== Danio rerio slc25a32b, Solute carrier family 25 member 32 [Q5CZP1] ==

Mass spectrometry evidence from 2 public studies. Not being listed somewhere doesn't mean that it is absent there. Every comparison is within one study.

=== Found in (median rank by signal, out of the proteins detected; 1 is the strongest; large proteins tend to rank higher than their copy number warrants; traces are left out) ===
* larval trunk — #2300 of 6800 (1 study)
* PAC2 cells — #4300 of 6400 (1 study)

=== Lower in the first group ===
* zebrafish PAC2 embryonic cell line cultured cells | day 28 (late stationary phase) vs day 4 (early exponential phase) | 2.1× (n=3)
* zebrafish PAC2 embryonic cell line cultured cells | day 18 (early stationary phase) vs day 7 (mid-exponential phase) | 1.8× (n=3)